**SCO0398 (Glycosyl transferase) in Streptomyces coelicolor**

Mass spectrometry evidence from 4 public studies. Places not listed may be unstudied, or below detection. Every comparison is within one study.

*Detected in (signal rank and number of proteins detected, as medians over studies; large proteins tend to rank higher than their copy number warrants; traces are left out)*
- cultured cells: no. 710 of 1900 (4 studies, 640 to 1100)

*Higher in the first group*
- mycelium of Streptomyces coelicolor M145 from batch fermentations; 41 h vs 29 h after inoculation (after vs before phosphate depletion): quantified only in M145 41 h (n=3)
- mycelium of Streptomyces coelicolor M1152 from batch fermentations; 65 h vs 33 h after inoculation (after vs before phosphate depletion): 3.5x (n=3)

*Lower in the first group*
- Streptomyces coelicolor colonies grown on SFM agar; strain 2H1I vs wild type: 2.6x (n=3)
- Streptomyces coelicolor colonies grown on SFM agar; strain 9H1A vs wild type: 2.4x (n=3)